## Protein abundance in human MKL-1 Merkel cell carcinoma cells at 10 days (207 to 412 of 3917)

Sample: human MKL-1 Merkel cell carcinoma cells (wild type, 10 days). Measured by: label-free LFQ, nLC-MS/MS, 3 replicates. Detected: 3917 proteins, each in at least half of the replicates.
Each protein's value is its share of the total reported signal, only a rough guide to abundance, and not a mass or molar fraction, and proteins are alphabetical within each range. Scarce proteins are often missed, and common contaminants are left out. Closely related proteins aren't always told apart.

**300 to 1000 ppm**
AK2; AKR1A1; AKR1B1; ALYREF; ANP32B; API5; ARF5; ARHGAP1; ARHGDIA.
ATP2A2; ATP5F1C; C1QBP; CALU; CHD4; CKMT1A; CLIC1; CNDP2; CNOT1.
COPA; CRMP1; CTNNA1; CTPS1; CYB5R3; CYCS; DARS1; DDOST; DDX1.
DDX3X; DDX5; DEK; DHX15; DLD; DLST; DNM1L; DPYSL3; EEF1A2.
EEF1B2; EEF1D; EIF2S3/EIF2S3B; EIF3A; ELAVL1; ESD; ETFA; ETFB; FARSB.
FEN1; FH; FKBP3; FKBP4; FUBP1; FUS; GART; GCN1; GDI1.
GGH; GLO1; GMPS; H1-10; H1-5; H2BC26/H2BC21/H2BC3/…; H3C15; HNRNPAB; HNRNPF.
HNRNPUL2; HSD17B10; HSPA4; HUWE1; IMMT; IMPDH2; IPO5; IPO7; KHDRBS1.
KHSRP; KRT18; LMNB2; LONP1; LRBA; MACROH2A1; MARS1; MSH2; MSH6.
MYL6; MYO6; NACA; NAP1L4; NARS1; NME1; NNT; NONO; NUMA1.
NUP210; OGDH; OLA1; OSBPL1A; OXCT1; PAFAH1B3; PCBP2; PCK2; PDCD6IP.
PDIA4; PDIA6; PGD; PNP; PPA1; PPP1CB; PRDX3; PRDX4; PRDX5.
PRDX6; PRPF19; PSAP; PSAT1; PSIP1; PSMA1; PSMA3; PSMA6; PSMA7.
PSMB1; PSMB2; PSMC2; PSMD1; PSMD11; PSMD2; PSME1; PSME2; PTGES3.
PYCR1; PYGB; RAB1B/RAB1C; RAB7A; RANBP1; RARS1; RBBP4; RCN1; RPL10.
RPL10A; RPL12; RPL13; RPL13A/RPL13AP3; RPL15; RPL18; RPL24; RPL27; RPL27A.
RPL5; RPL8; RPL9; RPLP2; RPN2; RPS10/RPS10P5; RPS15A; RPS16; RPS19.
RPS2; RPS20; RPS25; RPS5; RPS6; RPS7; RRM1; RUVBL1; SAE1.
SARS1; SART3; SDHA; SERBP1; SF3A1; SF3B2; SF3B3; SLC25A11; SLC25A3.
SLC25A5; SMC1A; SMC3; SNRNP70; SNRPB/SNRPN; SNRPD2; SOD1; SRSF1; SRSF3.
SSB; ST13/ST13P5/ST13P4; SYNCRIP; SYNE2; TALDO1; TARS1; TFRC; TLN1; TMED10.
TMPO; TPR; TRAP1; TUBA4A; TUFM; TXNRD1; U2AF2; UBA2; UBE2I.
UBE2N/UBE2NL; UGGT1; UQCRC1; USP5; VARS1; YWHAB; YWHAG; YWHAQ.